tRNA N6-adenosine threonylcarbamoyltransferase (tsaD) in Zymomonas mobilis

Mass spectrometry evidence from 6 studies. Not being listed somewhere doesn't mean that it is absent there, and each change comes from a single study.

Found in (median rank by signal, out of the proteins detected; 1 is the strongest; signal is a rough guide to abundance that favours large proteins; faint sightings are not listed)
cultured cells  rank 960 of 1500 (6 studies, 720 to 1200)

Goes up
cellobiose-adapted growth vs glucose growth, in extracellular fraction (culture supernatant) of Zymomonas mobilis ZM4 expressing Caulobacter crescentus glycosyl hydrolase GH3: 1.5x (n=3)

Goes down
aerobic vs anaerobic growth, rich medium, growth phase, in Zymomonas mobilis ZM4 cells grown in rich medium with glucose: 1.7x (n=3)
aerobic vs anaerobic growth, rich medium, stationary phase, in Zymomonas mobilis ZM4 cells grown in rich medium with glucose: 2.1x (n=3)
minimal vs rich medium, anaerobic, growth phase, in Zymomonas mobilis ZM4 cells grown in minimal medium with glucose vs Zymomonas mobilis ZM4 cells grown in rich medium with glucose: 1.7x (n=3)
0.3 M ethanol vs untreated minimal medium, in Zymomonas mobilis ZM4 cultures grown anaerobically: 1.5x (n=3)
0.8 M ethanol vs untreated minimal medium, in Zymomonas mobilis ZM4 cultures grown anaerobically: 1.6x (n=3)
0.15 M isobutanol vs untreated minimal medium, in Zymomonas mobilis ZM4 cultures grown anaerobically: 1.9x (n=4)